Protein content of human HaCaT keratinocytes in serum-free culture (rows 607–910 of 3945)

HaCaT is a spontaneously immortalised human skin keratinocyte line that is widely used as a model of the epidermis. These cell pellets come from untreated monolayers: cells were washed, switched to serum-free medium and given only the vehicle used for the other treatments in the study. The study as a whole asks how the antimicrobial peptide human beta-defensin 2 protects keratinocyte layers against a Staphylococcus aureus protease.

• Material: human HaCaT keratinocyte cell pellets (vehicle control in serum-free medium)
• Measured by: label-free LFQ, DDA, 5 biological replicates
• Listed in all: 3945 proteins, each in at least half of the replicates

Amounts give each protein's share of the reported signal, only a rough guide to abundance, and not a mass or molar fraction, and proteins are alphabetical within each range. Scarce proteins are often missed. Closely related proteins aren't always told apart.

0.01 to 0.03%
• ABCE1 – ATP-binding cassette sub-family E member 1
• ABRACL – Costars family protein ABRACL
• ACIN1 – Apoptotic chromatin condensation inducer in the nucleus
• ACOT7 – Cytosolic acyl coenzyme A thioester hydrolase
• ADAR – Double-stranded RNA-specific adenosine deaminase
• ADH5 – Alcohol dehydrogenase class-3
• ADSS2 – Adenylosuccinate synthetase isozyme 2
• AGPS – Alkyldihydroxyacetonephosphate synthase, peroxisomal
• AIMP1 – Aminoacyl tRNA synthase complex-interacting multifunctional protein 1
• AIP – AH receptor-interacting protein
• AK4 – Adenylate kinase 4, mitochondrial
• ALCAM – CD166 antigen
• ALDH3A2 – Aldehyde dehydrogenase family 3 member A2
• ALDH7A1 – Alpha-aminoadipic semialdehyde dehydrogenase
• ALDH9A1 – 4-trimethylaminobutyraldehyde dehydrogenase
• ALDOC – Fructose-bisphosphate aldolase C
• ANXA7 – Annexin A7
• AP2B1 – AP-2 complex subunit beta
• API5 – Apoptosis inhibitor 5
• ARPC2 – Actin-related protein 2/3 complex subunit 2
• ARPC3 – Actin-related protein 2/3 complex subunit 3
• ARPC5 – Actin-related protein 2/3 complex subunit 5
• ATP5F1C – ATP synthase F(1) complex subunit gamma, mitochondrial
• ATP5MF – ATP synthase F(0) complex subunit f, mitochondrial
• ATP5PB – ATP synthase peripheral stalk subunit b, mitochondrial
• ATP6V1B2 – V-type proton ATPase subunit B, brain isoform
• ATP6V1E1 – V-type proton ATPase subunit E 1
• BUB3 – Mitotic checkpoint protein BUB3
• CAD – Multifunctional protein CAD
• CAPNS1 – Calpain small subunit 1
• CAPRIN1 – Caprin-1
• CASK – Peripheral plasma membrane protein CASK
• CBX3 – Chromobox protein homolog 3
• CCAR1 – Cell division cycle and apoptosis regulator protein 1
• CD44 – CD44 antigen
• CD9 – CD9 antigen
• CDA – Cytidine deaminase
• CDC37 – Hsp90 co-chaperone Cdc37
• CDC5L – Cell division cycle 5-like protein
• CDV3 – Protein CDV3 homolog
• CHD4 – Chromodomain-helicase-DNA-binding protein 4
• CHMP4B – Charged multivesicular body protein 4b
• CHTOP – Chromatin target of PRMT1 protein
• CISD1 – CDGSH iron-sulfur domain-containing protein 1
• CMPK1 – UMP-CMP kinase
• CNN2 – Calponin-2
• CNP – 2',3'-cyclic-nucleotide 3'-phosphodiesterase
• COPB1 – Coatomer subunit beta
• COPG1 – Coatomer subunit gamma-1
• COX6A1 – Cytochrome c oxidase subunit 6A1, mitochondrial
• COX6B1 – Cytochrome c oxidase subunit 6B1
• COX6C – Cytochrome c oxidase subunit 6C
• COX7A2 – Cytochrome c oxidase subunit 7A2, mitochondrial
• CPOX – Oxygen-dependent coproporphyrinogen-III oxidase, mitochondrial
• CRYBG1 – Beta/gamma crystallin domain-containing protein 1
• CSNK2B – Casein kinase II subunit beta
• CSTA – Cystatin-A
• CTNNB1 – Catenin beta-1
• CYB5R3 – NADH-cytochrome b5 reductase 3
• CYC1 – Cytochrome c1, heme protein, mitochondrial
• DAZAP1 – DAZ-associated protein 1
• DCTN2 – Dynactin subunit 2
• DDB1 – DNA damage-binding protein 1
• DDX19A – ATP-dependent RNA helicase DDX19A
• DDX21 – Nucleolar RNA helicase 2
• DDX46 – Probable ATP-dependent RNA helicase DDX46
• DDX5 – Probable ATP-dependent RNA helicase DDX5
• DDX6 – Probable ATP-dependent RNA helicase DDX6
• DHX15 – ATP-dependent RNA helicase DHX15
• DLAT – Dihydrolipoyllysine-residue acetyltransferase component of pyruvate dehydrogenase complex, mitochondrial
• DLG1 – Disks large homolog 1
• DLST – Dihydrolipoyllysine-residue succinyltransferase component of 2-oxoglutarate dehydrogenase complex, mitochondrial
• DNAJB1 – DnaJ homolog subfamily B member 1
• DNAJB11 – DnaJ homolog subfamily B member 11
• DNM1L – Dynamin-1-like protein
• DNM2 – Dynamin-2
• DPP3 – Dipeptidyl peptidase 3
• DPYSL2 – Dihydropyrimidinase-related protein 2
• DSG2 – Desmoglein-2
• EEA1 – Early endosome antigen 1
• EFHD2 – EF-hand domain-containing protein D2
• EHD4 – EH domain-containing protein 4
• EIF1/EIF1B – Eukaryotic translation initiation factor 1
• EIF3D – Eukaryotic translation initiation factor 3 subunit D
• EIF3E – Eukaryotic translation initiation factor 3 subunit E
• EIF3G – Eukaryotic translation initiation factor 3 subunit G
• EIF3I – Eukaryotic translation initiation factor 3 subunit I
• EIF3J – Eukaryotic translation initiation factor 3 subunit J
• EIF3L – Eukaryotic translation initiation factor 3 subunit L
• EIF4A3 – Eukaryotic initiation factor 4A-III
• EIF4H – Eukaryotic translation initiation factor 4H
• ELAVL1 – ELAV-like protein 1
• EPCAM – Epithelial cell adhesion molecule
• EPS8L2 – Epidermal growth factor receptor kinase substrate 8-like protein 2
• ERH – Enhancer of rudimentary homolog
• ERO1A – ERO1-like protein alpha
• ERP29 – Endoplasmic reticulum resident protein 29
• ERP44 – Endoplasmic reticulum resident protein 44
• EWSR1 – RNA-binding protein EWS
• FAM120A – Constitutive coactivator of PPAR-gamma-like protein 1
• FARSA – Phenylalanine--tRNA ligase alpha subunit
• FARSB – Phenylalanine--tRNA ligase beta subunit
• FKBP3 – Peptidyl-prolyl cis-trans isomerase FKBP3
• GATD3 – Glutamine amidotransferase-like class 1 domain-containing protein 3, mitochondrial
• GCN1 – Stalled ribosome sensor GCN1
• GGCT – Gamma-glutamylcyclotransferase
• GLO1 – Lactoylglutathione lyase
• GLRX3 – Glutaredoxin-3
• GRHPR – Glyoxylate reductase/hydroxypyruvate reductase
• GSPT1 – Eukaryotic peptide chain release factor GTP-binding subunit ERF3A
• GSS – Glutathione synthetase
• GTF2I – General transcription factor II-I
• H1-3 – Histone H1.3
• HADH – Hydroxyacyl-coenzyme A dehydrogenase, mitochondrial
• HDLBP – Vigilin
• HIBADH – 3-hydroxyisobutyrate dehydrogenase, mitochondrial
• HIBCH – 3-hydroxyisobutyryl-CoA hydrolase, mitochondrial
• HMGA1 – High mobility group protein HMG-I/HMG-Y
• HMGB3 – High mobility group protein B3
• HNRNPA0 – Heterogeneous nuclear ribonucleoprotein A0
• HNRNPH3 – Heterogeneous nuclear ribonucleoprotein H3
• HNRNPUL1 – Heterogeneous nuclear ribonucleoprotein U-like protein 1
• HP1BP3 – Heterochromatin protein 1-binding protein 3
• HPRT1 – Hypoxanthine-guanine phosphoribosyltransferase
• HSDL2 – Hydroxysteroid dehydrogenase-like protein 2
• IARS2 – Isoleucine--tRNA ligase, mitochondrial
• IDH2 – Isocitrate dehydrogenase [NADP], mitochondrial
• IDH3A – Isocitrate dehydrogenase [NAD] subunit alpha, mitochondrial
• IDH3G – Isocitrate dehydrogenase [NAD] subunit gamma, mitochondrial
• IGF2BP2 – Insulin-like growth factor 2 mRNA-binding protein 2
• IL18 – Interleukin-18
• ITGB1 – Integrin beta-1
• JPT2 – Jupiter microtubule associated homolog 2
• KRT16 – Keratin, type I cytoskeletal 16
• LAP3 – Cytosol aminopeptidase
• LARS1 – Leucine--tRNA ligase, cytoplasmic
• LETM1 – Mitochondrial proton/calcium exchanger protein
• LIN7C – Protein lin-7 homolog C
• LMAN1 – Protein ERGIC-53
• LRRC47 – Leucine-rich repeat-containing protein 47
• LRRFIP1 – Leucine-rich repeat flightless-interacting protein 1
• MACF1 – Microtubule-actin cross-linking factor 1, isoforms 1/2/3/4/5
• MAP2K1 – Dual specificity mitogen-activated protein kinase kinase 1
• MCM2 – DNA replication licensing factor MCM2
• MCM3 – DNA replication licensing factor MCM3
• MCM4 – DNA replication licensing factor MCM4
• MCM5 – DNA replication licensing factor MCM5
• MCM6 – DNA replication licensing factor MCM6
• METAP1 – Methionine aminopeptidase 1
• MRPL12 – Large ribosomal subunit protein bL12m
• MTA2 – Metastasis-associated protein MTA2
• MTAP – S-methyl-5'-thioadenosine phosphorylase
• MYL1/MYL3 – Myosin light chain 1/3, skeletal muscle isoform
• MYO18A – Unconventional myosin-XVIIIa
• NACA – Nascent polypeptide-associated complex subunit alpha, muscle-specific form
• NAMPT – Nicotinamide phosphoribosyltransferase
• NARS1 – Asparagine--tRNA ligase, cytoplasmic
• NDUFA5 – NADH dehydrogenase [ubiquinone] 1 alpha subcomplex subunit 5
• NDUFA8 – NADH dehydrogenase [ubiquinone] 1 alpha subcomplex subunit 8
• NDUFV1 – NADH dehydrogenase [ubiquinone] flavoprotein 1, mitochondrial
• NME2P1 – Putative nucleoside diphosphate kinase
• NOP58 – Nucleolar protein 58
• NPC1 – NPC intracellular cholesterol transporter 1
• NSDHL – Sterol-4-alpha-carboxylate 3-dehydrogenase, decarboxylating
• NSUN2 – RNA cytosine C(5)-methyltransferase NSUN2
• NUCB1 – Nucleobindin-1
• NUDC – Nuclear migration protein nudC
• NUP93 – Nuclear pore complex protein Nup93
• OAT – Ornithine aminotransferase, mitochondrial
• OLA1 – Obg-like ATPase 1
• OPA1 – Dynamin-like GTPase OPA1, mitochondrial
• PABPC4 – Polyadenylate-binding protein 4
• PACSIN2 – Protein kinase C and casein kinase substrate in neurons protein 2
• PAFAH1B2 – Platelet-activating factor acetylhydrolase IB subunit alpha2
• PAICS – Bifunctional phosphoribosylaminoimidazole carboxylase/phosphoribosylaminoimidazole succinocarboxamide synthetase
• PAK2 – Serine/threonine-protein kinase PAK 2
• PCK2 – Phosphoenolpyruvate carboxykinase [GTP], mitochondrial
• PDLIM5 – PDZ and LIM domain protein 5
• PFAS – Phosphoribosylformylglycinamidine synthase
• PIR – Pirin
• PKP2 – Plakophilin-2
• PLCB3 – 1-phosphatidylinositol 4,5-bisphosphate phosphodiesterase beta-3
• PLXNB2 – Plexin-B2
• PNN – Pinin
• PPM1G – Protein phosphatase 1G
• PPP1R13L – RelA-associated inhibitor
• PPP2CA – Serine/threonine-protein phosphatase 2A catalytic subunit alpha isoform
• PRMT1 – Protein arginine N-methyltransferase 1
• PRPF6 – Pre-mRNA-processing factor 6
• PSAT1 – Phosphoserine aminotransferase
• PSMA2 – Proteasome subunit alpha type-2
• PSMA3 – Proteasome subunit alpha type-3
• PSMB2 – Proteasome subunit beta type-2
• PSMB4 – Proteasome subunit beta type-4
• PSMB6 – Proteasome subunit beta type-6
• PSMC1 – 26S proteasome regulatory subunit 4
• PSMC2 – 26S proteasome regulatory subunit 7
• PSMC4 – 26S proteasome regulatory subunit 6B
• PSMC6 – 26S proteasome regulatory subunit 10B
• PSMD2 – 26S proteasome non-ATPase regulatory subunit 2
• PSMD5 – 26S proteasome non-ATPase regulatory subunit 5
• PSMD6 – 26S proteasome non-ATPase regulatory subunit 6
• PSME2 – Proteasome activator complex subunit 2
• PSME3 – Proteasome activator complex subunit 3
• PUF60 – Poly(U)-binding-splicing factor PUF60
• QARS1 – Glutamine--tRNA ligase
• RAB11B/RAB11A – Ras-related protein Rab-11B
• RAB11FIP1 – Rab11 family-interacting protein 1
• RAB14 – Ras-related protein Rab-14
• RAB5C – Ras-related protein Rab-5C
• RAB7A – Ras-related protein Rab-7a
• RAD23B – UV excision repair protein RAD23 homolog B
• RBBP7 – Histone-binding protein RBBP7
• RBM14 – RNA-binding protein 14
• RBM25 – RNA-binding protein 25
• RBM39 – RNA-binding protein 39
• RBM8A – RNA-binding protein 8A
• RCC1 – Regulator of chromosome condensation
• RCN1 – Reticulocalbin-1
• RDX – Radixin
• RHOG – Rho-related GTP-binding protein RhoG
• RPA1 – Replication protein A 70 kDa DNA-binding subunit
• RPL29 – Large ribosomal subunit protein eL29
• RPL31 – Large ribosomal subunit protein eL31
• RPL37A – Large ribosomal subunit protein eL43
• RPS10 – Small ribosomal subunit protein eS10
• RPS15 – Small ribosomal subunit protein uS19
• RPS23 – Small ribosomal subunit protein uS12
• RPS29 – Small ribosomal subunit protein uS14
• RRS1 – Ribosome biogenesis regulatory protein homolog
• RTRAF – RNA transcription, translation and transport factor protein
• S100A13 – Protein S100-A13
• S100A7 – Protein S100-A7
• S100A9 – Protein S100-A9
• SAMD9 – Sterile alpha motif domain-containing protein 9
• SARNP – SAP domain-containing ribonucleoprotein
• SARS1 – Serine--tRNA ligase, cytoplasmic
• SCGB1A1 – Uteroglobin
• SCP2 – Sterol carrier protein 2
• SDHA – Succinate dehydrogenase [ubiquinone] flavoprotein subunit, mitochondrial
• SEPTIN11 – Septin-11
• SERPINB6 – Serpin B6
• SF1 – Splicing factor 1
• SF3A1 – Splicing factor 3A subunit 1
• SF3A3 – Splicing factor 3A subunit 3
• SF3B3 – Splicing factor 3B subunit 3
• SFXN1 – Sideroflexin-1
• SH3GL1 – Endophilin-A2
• SH3GLB2 – Endophilin-B2
• SHMT1 – Serine hydroxymethyltransferase, cytosolic
• SKP1 – S-phase kinase-associated protein 1
• SMC3 – Structural maintenance of chromosomes protein 3
• SNCG – Gamma-synuclein
• SNRNP200 – U5 small nuclear ribonucleoprotein 200 kDa helicase
• SNRPD1 – Small nuclear ribonucleoprotein Sm D1
• SNRPF – Small nuclear ribonucleoprotein F
• SNRPG/SNRPGP15 – Small nuclear ribonucleoprotein G
• SNX1 – Sorting nexin-1
• SRP9 – Signal recognition particle 9 kDa protein
• SRRM2 – Serine/arginine repetitive matrix protein 2
• SRRT – Serrate RNA effector molecule homolog
• SRSF6 – Serine/arginine-rich splicing factor 6
• SSBP1 – Single-stranded DNA-binding protein, mitochondrial
• SSRP1 – FACT complex subunit SSRP1
• STK24 – Serine/threonine-protein kinase 24
• STMN1 – Stathmin
• STRAP – Serine-threonine kinase receptor-associated protein
• SUCLA2 – Succinate--CoA ligase [ADP-forming] subunit beta, mitochondrial
• SUMO2 – Small ubiquitin-related modifier 2
• SVIL – Supervillin
• SWAP70 – Switch-associated protein 70
• TACC2 – Transforming acidic coiled-coil-containing protein 2
• TBCA – Tubulin-specific chaperone A
• TCEA1 – Transcription elongation factor A protein 1
• TCERG1 – Transcription elongation regulator 1
• TECR – Very-long-chain enoyl-CoA reductase
• TFG – Protein TFG
• TMED10 – Transmembrane emp24 domain-containing protein 10
• TOMM22 – Mitochondrial import receptor subunit TOM22 homolog
• TOP1 – DNA topoisomerase 1
• TOP2B – DNA topoisomerase 2-beta
• TRAP1 – Heat shock protein 75 kDa, mitochondrial
• TRIM25 – E3 ubiquitin/ISG15 ligase TRIM25
• TSFM – Elongation factor Ts, mitochondrial
• TTN – Titin
• TUBA1A/TUBA3D/TUBA3C – Tubulin alpha-1A chain
• TXNDC5 – Thioredoxin domain-containing protein 5
• UBE2N – Ubiquitin-conjugating enzyme E2 N
• UBE2V1 – Ubiquitin-conjugating enzyme E2 variant 1
• UGP2 – UTP--glucose-1-phosphate uridylyltransferase
• UPF1 – Regulator of nonsense transcripts 1
• UQCRB – Cytochrome b-c1 complex subunit 7
• UQCRFS1/UQCRFS1P1 – Cytochrome b-c1 complex subunit Rieske, mitochondrial
• UQCRH – Cytochrome b-c1 complex subunit 6, mitochondrial
• USP5 – Ubiquitin carboxyl-terminal hydrolase 5
• VAPA – Vesicle-associated membrane protein-associated protein A
• VAPB – Vesicle-associated membrane protein-associated protein B/C
• VDAC3 – Non-selective voltage-gated ion channel VDAC3
• VPS29 – Vacuolar protein sorting-associated protein 29
• VPS35 – Vacuolar protein sorting-associated protein 35
• VPS4B – Vacuolar protein sorting-associated protein 4B
• VSNL1 – Visinin-like protein 1
• VWA8 – von Willebrand factor A domain-containing protein 8
• YARS1 – Tyrosine--tRNA ligase, cytoplasmic